**Pseudomonas aeruginosa PA2260 AP endonuclease**

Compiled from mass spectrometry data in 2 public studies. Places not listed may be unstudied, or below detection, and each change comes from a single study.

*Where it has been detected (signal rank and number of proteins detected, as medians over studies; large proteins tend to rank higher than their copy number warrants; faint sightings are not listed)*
• cultured cells  no. 1800 of 3900 (1 study)

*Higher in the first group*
• oxaborole-resistant mutant 5 vs wild type, in Pseudomonas aeruginosa cultured in LB medium to early stationary phase: 2.2× (n=4)
• oxaborole-resistant mutant 7 vs wild type, in Pseudomonas aeruginosa cultured in LB medium to early stationary phase: 2.4× (n=4)